## yvbK Uncharacterized N-acetyltransferase YvbK, Bacillus subtilis

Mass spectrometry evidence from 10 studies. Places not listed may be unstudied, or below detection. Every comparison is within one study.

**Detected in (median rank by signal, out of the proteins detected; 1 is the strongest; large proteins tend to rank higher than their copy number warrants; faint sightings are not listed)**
spores and germinating cells	#450 of 1500 (1 study)
pellicle biofilm	#770 of 2500 (1 study)
spores	#740 of 1300 (1 study)
cultured cells	#920 of 1700 (6 studies, 810 to 1100)

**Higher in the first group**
Bacillus subtilis 168 cells grown in LB; transition phase vs late exponential phase, wild type: 1.6x (n=4)
pellicle biofilm of Bacillus subtilis NCIB 3610; 20 h vs 8 h of biofilm growth: 2.2x (n=3)
pellicle biofilm of Bacillus subtilis NCIB 3610; 32 h vs 8 h of biofilm growth: 2.5x (n=3)

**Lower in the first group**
cytosolic fraction of Bacillus subtilis 168 carrying pRAG3::isaA grown in LB medium; subtilin-induced IsaA production (2 h) vs non-induced: quantified only in non-induced (n=3)